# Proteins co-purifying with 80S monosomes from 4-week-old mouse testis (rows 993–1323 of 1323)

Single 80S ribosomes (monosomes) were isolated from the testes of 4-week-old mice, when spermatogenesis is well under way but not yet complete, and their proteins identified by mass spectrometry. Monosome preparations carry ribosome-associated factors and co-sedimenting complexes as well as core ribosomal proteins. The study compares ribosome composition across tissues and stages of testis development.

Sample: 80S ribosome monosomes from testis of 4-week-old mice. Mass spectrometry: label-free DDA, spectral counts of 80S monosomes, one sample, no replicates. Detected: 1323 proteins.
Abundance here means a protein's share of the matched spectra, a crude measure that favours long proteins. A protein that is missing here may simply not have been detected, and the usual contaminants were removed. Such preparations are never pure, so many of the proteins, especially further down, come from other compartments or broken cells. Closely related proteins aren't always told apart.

Symbol	Protein name	Abundance (%)
Aplp2	Amyloid beta precursor like protein 2	0.029
Smg6	Telomerase-binding protein EST1A	0.029
Acsl3	Fatty acid CoA ligase Acsl3	0.029
Ift74	Intraflagellar transport protein 74 homolog	0.029
Suclg1	Succinate--CoA ligase [ADP/GDP-forming] subunit alpha, mitochondrial	0.029
Iars1	Isoleucine--tRNA ligase, cytoplasmic	0.029
Fus	RNA-binding protein FUS	0.029
Csnk1a1	Casein kinase I isoform alpha	0.029
Rpa1	Replication protein A 70 kDa DNA-binding subunit	0.029
Cirbp	Cold-inducible RNA-binding protein	0.029
Cgn	Cingulin	0.029
Dnajb3	DnaJ homolog subfamily B member 3	0.029
Fam241a	Uncharacterized protein FAM241A	0.029
Hint1	Adenosine 5'-monophosphoramidase HINT1	0.029
Atr	Serine/threonine-protein kinase ATR	0.029
Nop56	Nucleolar protein 56	0.029
Psmd12	26S proteasome non-ATPase regulatory subunit 12	0.029
Ddx3x	ATP-dependent RNA helicase DDX3X	0.029
Scfd2	Sec1 family domain-containing protein 2	0.029
Hdgf	Hepatoma-derived growth factor	0.029
Psmd8	26S proteasome non-ATPase regulatory subunit 8	0.029
Atad1	Outer mitochondrial transmembrane helix translocase	0.029
Bgn	Biglycan	0.029
Sgta	Small glutamine-rich tetratricopeptide repeat-containing protein alpha	0.029
Ndufs2	NADH dehydrogenase [ubiquinone] iron-sulfur protein 2, mitochondrial	0.029
Ergic1	Endoplasmic reticulum-Golgi intermediate compartment protein 1	0.029
Eef1e1	Eukaryotic translation elongation factor 1 epsilon-1	0.029
Uchl3	Ubiquitin carboxyl-terminal hydrolase isozyme L3	0.029
Rala	Ras-related protein Ral-A	0.029
H6pd	GDH/6PGL endoplasmic bifunctional protein	0.029
Ufd1	Ubiquitin recognition factor in ER-associated degradation protein 1	0.029
Ccdc47	PAT complex subunit CCDC47	0.029
Xrn2	5'-3' exoribonuclease 2	0.029
Skp1	S-phase kinase-associated protein 1	0.029
Dnaja1	DnaJ homolog subfamily A member 1	0.029
Strn	Striatin	0.029
Hsd3b3	3 beta-hydroxysteroid dehydrogenase/Delta 5-->4-isomerase type 3	0.029
Chmp2b	Charged multivesicular body protein 2b	0.029
Pdk3	[Pyruvate dehydrogenase (acetyl-transferring)] kinase isozyme 3, mitochondrial	0.029
Dnajc7	DnaJ homolog subfamily C member 7	0.029
Sec23a	Protein transport protein Sec23A	0.029
Glod4	Glyoxalase domain-containing protein 4	0.029
Napg	Gamma-soluble NSF attachment protein	0.029
Atp6v0d1	V-type proton ATPase subunit d 1	0.029
Dbi	Acyl-CoA-binding protein	0.029
Bpnt1	3'(2'),5'-bisphosphate nucleotidase 1	0.029
Dhx36	ATP-dependent DNA/RNA helicase DHX36	0.029
Stx7	Syntaxin-7	0.029
Fkbp1a	Peptidyl-prolyl cis-trans isomerase FKBP1A	0.029
Mtpn	Myotrophin	0.029
Ola1	Obg-like ATPase 1	0.029
Aars1	Alanine--tRNA ligase, cytoplasmic	0.029
Rdh14	Retinol dehydrogenase 14	0.029
Ppt1	Palmitoyl-protein thioesterase 1	0.029
Yars1	Tyrosine--tRNA ligase, cytoplasmic	0.029
Cp	Ceruloplasmin	0.029
Ahsa1	Activator of 90 kDa heat shock protein ATPase homolog 1	0.029
Prkaca	cAMP-dependent protein kinase catalytic subunit alpha	0.029
Lrrc59	Leucine-rich repeat-containing protein 59	0.029
Otub1	Ubiquitin thioesterase OTUB1	0.029
Txn	Thioredoxin	0.029
Cyc1	Cytochrome c1, heme protein, mitochondrial	0.029
Hnrnpab	Heterogeneous nuclear ribonucleoprotein A/B	0.029
Dpysl5	Dihydropyrimidinase-related protein 5	0.029
Erlin1	Erlin-1	0.029
Htatsf1	17S U2 SnRNP complex component HTATSF1	0.029
Apoe	Apolipoprotein E	0.029
Mtrex	Exosome RNA helicase MTR4	0.029
Atp6v1e1	V-type proton ATPase subunit E 1	0.029
Eif5a	Eukaryotic translation initiation factor 5A-1	0.029
Vdac1	Non-selective voltage-gated ion channel VDAC1	0.029
Myo7a	Unconventional myosin-VIIa	0.029
Txnrd3	Thioredoxin reductase 3	0.029
Srp72	Signal recognition particle subunit SRP72	0.029
Ckap5	Cytoskeleton-associated protein 5	0.029
Acad11	Acyl-CoA dehydrogenase family member 11	0.029
Psmd9	26S proteasome non-ATPase regulatory subunit 9	0.029
Ap2a2	AP-2 complex subunit alpha-2	0.029
Pgam2	Phosphoglycerate mutase 2	0.029
Nptn	Neuroplastin	0.029
Magoh	Protein mago nashi homolog	0.029
Yes1	Tyrosine-protein kinase Yes	0.029
Srsf11	Serine and arginine-rich splicing factor 11	0.029
Atp5me	ATP synthase F(0) complex subunit e, mitochondrial	0.029
Atp13a1	Endoplasmic reticulum transmembrane helix translocase	0.029
Ltn1	E3 ubiquitin-protein ligase listerin	0.029
Srp14	Signal recognition particle 14 kDa protein	0.029
Dcn	Decorin	0.029
Lpcat3	Lysophospholipid acyltransferase 5	0.029
Atl2	Atlastin-2	0.029
Lancl1	Glutathione S-transferase LANCL1	0.029
Pdcd6	Programmed cell death protein 6	0.029
Ak2	Adenylate kinase 2, mitochondrial	0.029
Rbbp4	Histone-binding protein RBBP4	0.029
H2bc4	Histone H2B type 1-C/E/G	0.029
Bsg	Basigin	0.029
Fabp5	Fatty acid-binding protein 5	0.021
Diablo	Diablo IAP-binding mitochondrial protein	0.021
Ptpa	Serine/threonine-protein phosphatase 2A activator	0.021
Cox6b2	Cytochrome c oxidase subunit 6B2	0.021
Lypd4	Ly6/PLAUR domain-containing protein 4	0.021
Spaca1	Sperm acrosome membrane-associated protein 1	0.021
Ccnyl1	Cyclin-Y-like protein 1	0.021
Api5	Apoptosis inhibitor 5	0.021
Txnl1	Thioredoxin-like protein 1	0.021
Dcp1a	mRNA-decapping enzyme 1A	0.021
Cmpk1	UMP-CMP kinase	0.021
Tmx1	Thioredoxin-related transmembrane protein 1	0.021
Dkkl1	Dickkopf-like protein 1	0.021
Safb2	Scaffold attachment factor B2	0.021
Aimp1	Aminoacyl tRNA synthase complex-interacting multifunctional protein 1	0.021
Fis1	Mitochondrial fission 1 protein	0.021
Fdft1	Squalene synthase	0.021
Rsph3a	Radial spoke head protein 3 homolog A	0.021
Tdrd3	Tudor domain-containing protein 3	0.021
Vma22	Vacuolar ATPase assembly protein VMA22	0.021
Uchl5	Ubiquitin carboxyl-terminal hydrolase isozyme L5	0.021
Ube2m	NEDD8-conjugating enzyme Ubc12	0.021
Mcam	Cell surface glycoprotein MUC18	0.021
Cd34	Hematopoietic progenitor cell antigen CD34	0.021
Ogdh	2-oxoglutarate dehydrogenase complex component E1	0.021
Ftl1	Ferritin light chain 1	0.021
Atp5f1e	ATP synthase F(1) complex subunit epsilon, mitochondrial	0.021
Gng12	Guanine nucleotide-binding protein G(I)/G(S)/G(O) subunit gamma-12	0.021
Ndufa4	Cytochrome c oxidase subunit NDUFA4	0.021
Snrpf	Small nuclear ribonucleoprotein F	0.021
Rbx1	E3 ubiquitin-protein ligase RBX1	0.021
Ccdc39	Coiled-coil domain-containing protein 39	0.021
Rab31	Ras-related protein Rab-31	0.021
Pafah1b2	Platelet-activating factor acetylhydrolase IB subunit alpha2	0.021
Cndp2	Cytosolic non-specific dipeptidase	0.021
Mydgf	Myeloid-derived growth factor	0.021
Slc16a1	Monocarboxylate transporter 1	0.021
Anxa3	Annexin A3	0.021
H1-1	Histone H1.1	0.021
Grhpr	Glyoxylate reductase/hydroxypyruvate reductase	0.021
Npc2	NPC intracellular cholesterol transporter 2	0.021
Gosr2	Golgi SNAP receptor complex member 2	0.021
Sdf2l1	Stromal cell-derived factor 2-like protein 1	0.021
Dazap1	DAZ-associated protein 1	0.021
Tuba3a	Tubulin alpha-3 chain	0.021
Stom	Stomatin	0.021
Cadm1	Cell adhesion molecule 1	0.021
Armc8	Armadillo repeat-containing protein 8	0.021
Ralb	Ras-related protein Ral-B	0.021
Gstm6	Glutathione S-transferase Mu 6	0.021
Tra2a	Transformer-2 protein homolog alpha	0.021
Parp1	Poly [ADP-ribose] polymerase 1	0.021
Khdrbs1	KH domain-containing, RNA-binding, signal transduction-associated protein 1	0.021
Mageb18	Melanoma-associated antigen B18	0.021
Zc3h18	Zinc finger CCCH domain-containing protein 18	0.021
Haus1	HAUS augmin-like complex subunit 1	0.021
Sf3b4	Splicing factor 3B subunit 4	0.021
Tma16	Translation machinery-associated protein 16	0.021
Rbm25	RNA-binding protein 25	0.021
Cds1	Phosphatidate cytidylyltransferase 1	0.021
Rnpc3	RNA-binding region-containing protein 3	0.021
Bud31	Protein BUD31 homolog	0.021
Eri1	3'-5' exoribonuclease 1	0.021
Polr2e	DNA-directed RNA polymerases I, II, and III subunit RPABC1	0.021
Gemin4	Gem (Nuclear organelle) associated protein 4	0.021
Ero1b	ERO1-like protein beta	0.021
Cd2bp2	CD2 antigen cytoplasmic tail-binding protein 2	0.021
Rbm26	RNA-binding protein 26	0.021
Ncbp3	Nuclear cap-binding protein subunit 3	0.021
Scml2	Scm polycomb group protein like 2	0.021
Nat10	RNA cytidine acetyltransferase	0.021
Ero1a	ERO1-like protein alpha	0.021
Nxf1	Nuclear RNA export factor 1	0.021
Trpd52l3	Tumor protein D52-like 3	0.021
Chlsn	Cholesin	0.021
Alg13	UDP-N-acetylglucosamine transferase subunit ALG13	0.021
Akap8	A-kinase anchor protein 8	0.021
Pdcd7	Programmed cell death protein 7	0.021
Sgpl1	Sphingosine-1-phosphate lyase 1	0.021
Ifrd2	Interferon-related developmental regulator 2	0.021
Ssr1	Translocon-associated protein subunit alpha	0.021
Tpm2	Tropomyosin beta chain	0.021
Dnai4	Dynein axonemal intermediate chain 4	0.021
Q3UWH9	Peptidyl-prolyl cis-trans isomerase	0.021
Tex10	Testis-expressed protein 10	0.021
Ppp1r7	Protein phosphatase 1 regulatory subunit 7	0.021
Nufip2	FMR1-interacting protein NUFIP2	0.021
Cfap298	Cilia- and flagella-associated protein 298	0.021
Lypd9	LY6/PLAUR domain containing 9	0.021
Gnpda1	Glucosamine-6-phosphate deaminase 1	0.021
Mgst1	Microsomal glutathione S-transferase 1	0.021
Abhd16a	Phosphatidylserine lipase ABHD16A	0.021
Tpd52	Tumor protein D52	0.021
Dctn4	Dynactin subunit 4	0.021
Dhrs7b	Dehydrogenase/reductase SDR family member 7B	0.021
Psmb3	Proteasome subunit beta type-3	0.021
Srsf2	Serine/arginine-rich splicing factor 2	0.021
Ndufa10	NADH dehydrogenase [ubiquinone] 1 alpha subcomplex subunit 10, mitochondrial	0.021
Snrpd1	Small nuclear ribonucleoprotein Sm D1	0.021
Uba2	SUMO-activating enzyme subunit 2	0.021
Gm6793	Heterogeneous nuclear ribonucleoprotein A3	0.021
Arhgap1	Rho GTPase-activating protein 1	0.021
B2m	Beta-2-microglobulin	0.021
Sec61b	Protein transport protein Sec61 subunit beta	0.021
Ebp	3-beta-hydroxysteroid-Delta(8),Delta(7)-isomerase	0.021
Set	Protein SET	0.021
Surf4	Surfeit locus protein 4	0.021
Tubg1	Tubulin gamma-1 chain	0.021
Tmed3	Transmembrane emp24 domain-containing protein 3	0.021
Snrpb2	U2 small nuclear ribonucleoprotein B''	0.021
Rcn3	Reticulocalbin-3	0.021
Pacc1	Proton-activated chloride channel	0.021
Glo1	Lactoylglutathione lyase	0.021
Timm13	Mitochondrial import inner membrane translocase subunit Tim13	0.021
Mrps22	Small ribosomal subunit protein mS22	0.021
Stub1	E3 ubiquitin-protein ligase CHIP	0.021
Snx6	Sorting nexin-6	0.021
Pygb	Glycogen phosphorylase, brain form	0.021
Adh5	Alcohol dehydrogenase class-3	0.021
Tktl2	Transketolase-like protein 2	0.021
Ndufa7	NADH dehydrogenase [ubiquinone] 1 alpha subcomplex subunit 7	0.021
Acrbp	Acrosin-binding protein	0.021
Prdx4	Peroxiredoxin-4	0.021
Strn4	Striatin-4	0.021
Ndufa2	NADH dehydrogenase [ubiquinone] 1 alpha subcomplex subunit 2	0.021
Kif2a	Kinesin-like protein KIF2A	0.021
Ppp1ca	Serine/threonine-protein phosphatase PP1-alpha catalytic subunit	0.021
Ndufs6	NADH dehydrogenase [ubiquinone] iron-sulfur protein 6, mitochondrial	0.021
Blmh	Bleomycin hydrolase	0.021
Dut	Deoxyuridine 5'-triphosphate nucleotidohydrolase	0.021
Sort1	Sortilin	0.021
Vamp8	Vesicle-associated membrane protein 8	0.021
Sri	Sorcin	0.021
Mpi	Mannose-6-phosphate isomerase	0.021
Aco1	Cytoplasmic aconitate hydratase	0.021
Hspa1a	Heat shock 70 kDa protein 1A	0.021
Tollip	Toll-interacting protein	0.021
Adrm1	Proteasomal ubiquitin receptor ADRM1	0.021
Cops2	COP9 signalosome complex subunit 2	0.021
Uqcrfs1	Cytochrome b-c1 complex subunit Rieske, mitochondrial	0.021
H2ac4	Histone H2A type 1-B	0.021
Trappc3	Trafficking protein particle complex subunit 3	0.021
Itpr1	Inositol 1,4,5-trisphosphate-gated calcium channel ITPR1	0.021
Chchd3	MICOS complex subunit Mic19	0.021
Ranbp1	Ran-specific GTPase-activating protein	0.021
Add1	Alpha-adducin	0.021
Sf3a2	Splicing factor 3A subunit 2	0.021
Ncstn	Nicastrin	0.021
Usp5	Ubiquitin carboxyl-terminal hydrolase 5	0.021
Arpc2	Actin-related protein 2/3 complex subunit 2	0.021
Pdhx	Pyruvate dehydrogenase protein X component, mitochondrial	0.021
Gnb2	Guanine nucleotide-binding protein G(I)/G(S)/G(T) subunit beta-2	0.021
Nucb1	Nucleobindin-1	0.021
Septin2	Septin-2	0.021
Tmem33	Transmembrane protein 33	0.021
Cops6	COP9 signalosome complex subunit 6	0.021
Serpina1b	Alpha-1-antitrypsin 1-2	0.021
Spcs3	Signal peptidase complex subunit 3	0.021
Ipo4	Importin-4	0.021
Phpt1	14 kDa phosphohistidine phosphatase	0.021
Chmp2a	Charged multivesicular body protein 2a	0.021
Arl6ip1	ADP-ribosylation factor-like protein 6-interacting protein 1	0.021
Pafah1b3	Platelet-activating factor acetylhydrolase IB subunit alpha1	0.021
Adk	Adenosine kinase	0.021
Vamp2	Vesicle-associated membrane protein 2	0.021
Hspbp1	Hsp70-binding protein 1	0.021
Habp4	Intracellular hyaluronan-binding protein 4	0.021
Mtarc2	Mitochondrial amidoxime reducing component 2	0.021
Lta4h	Leukotriene A-4 hydrolase	0.021
Dpep1	Dipeptidase 1	0.021
Gca	Grancalcin	0.021
Stx12	Syntaxin-12	0.021
Eif3m	Eukaryotic translation initiation factor 3 subunit M	0.021
Preb	Guanine nucleotide-exchange factor SEC12	0.021
Gnas	Guanine nucleotide-binding protein G(s) subunit alpha isoforms XLas	0.021
Cdc37	Hsp90 co-chaperone Cdc37	0.021
Rap1a	Ras-related protein Rap-1A	0.021
Naalad2	N-acetylated-alpha-linked acidic dipeptidase 2	0.021
Rbm31y	RNA binding motif 31, Y-linked	0.021
Map7	Ensconsin	0.021
Emc8	ER membrane protein complex subunit 8	0.021
Calr3	Calreticulin-3	0.021
Ppp2r1b	Serine/threonine-protein phosphatase 2A 65 kDa regulatory subunit A beta isoform	0.021
Gm50092	Predicted gene, 50092	0.021
Crybg3	Beta/gamma crystallin domain-containing protein 3	0.021
AU015836	Expressed sequence AU015836	0.021
Scp2	Sterol carrier protein 2	0.021
Cct6b	T-complex protein 1 subunit zeta-2	0.021
Zp3r	Zona pellucida sperm-binding protein 3 receptor	0.021
Actr1a	Alpha-centractin	0.021
Septin9	Septin-9	0.021
Nsdhl	Sterol-4-alpha-carboxylate 3-dehydrogenase, decarboxylating	0.021
Vti1b	Vesicle transport through interaction with t-SNAREs homolog 1B	0.021
Snx3	Sorting nexin-3	0.021
Vars1	Valine--tRNA ligase	0.021
Bclaf1	Bcl-2-associated transcription factor 1	0.021
Acot7	Cytosolic acyl coenzyme A thioester hydrolase	0.021
Cox5a	Cytochrome c oxidase subunit 5A, mitochondrial	0.021
Decr1	2,4-dienoyl-CoA reductase [(3E)-enoyl-CoA-producing], mitochondrial	0.021
Acadl	Long-chain specific acyl-CoA dehydrogenase, mitochondrial	0.021
Ugp2	UTP--glucose-1-phosphate uridylyltransferase	0.021
Aifm1	Apoptosis-inducing factor 1, mitochondrial	0.021
Rnps1	RNA-binding protein with serine-rich domain 1	0.021
Agps	Alkyldihydroxyacetonephosphate synthase, peroxisomal	0.021
Uso1	General vesicular transport factor p115	0.021
Skic8	Superkiller complex protein 8	0.021
Alyref	THO complex subunit 4	0.021
Ankhd1	Ankyrin repeat and KH domain containing 1	0.021
Got2	Aspartate aminotransferase, mitochondrial	0.021
Rab8a	Ras-related protein Rab-8A	0.021
Adsl	Adenylosuccinate lyase	0.021
Rras2	Ras-related protein R-Ras2	0.021
Sf3b6	Splicing factor 3B subunit 6	0.021
Ppil1	Peptidyl-prolyl cis-trans isomerase-like 1	0.021
Gnai3	Guanine nucleotide-binding protein G(i) subunit alpha-3	0.021
Trappc6b	Trafficking protein particle complex subunit 6B	0.021
Ggct	Gamma-glutamylcyclotransferase	0.021
G6pdx	Glucose-6-phosphate 1-dehydrogenase X	0.021
Agpat1	1-acyl-sn-glycerol-3-phosphate acyltransferase alpha	0.021
Chmp3	Charged multivesicular body protein 3	0.021
Tmx3	Protein disulfide-isomerase TMX3	0.021
Emc1	ER membrane protein complex subunit 1	0.021
Sars1	Serine--tRNA ligase, cytoplasmic	0.021
Pttg1ip	Pituitary tumor-transforming gene 1 protein-interacting protein	0.021
Lsm4	U6 snRNA-associated Sm-like protein LSm4	0.021
Ubxn1	UBX domain-containing protein 1	0.021
Tmed9	Transmembrane emp24 domain-containing protein 9	0.021
Tagln	Transgelin	0.021
Sec13	Protein SEC13 homolog	0.021
Nmt2	Glycylpeptide N-tetradecanoyltransferase 2	0.021
Cops3	COP9 signalosome complex subunit 3	0.021
Adprh	ADP-ribosylhydrolase ARH1	0.021
Gart	Trifunctional purine biosynthetic protein adenosine-3	0.021
Ndufb9	NADH dehydrogenase [ubiquinone] 1 beta subcomplex subunit 9	0.021
Abcb6	ATP-binding cassette sub-family B member 6	0.021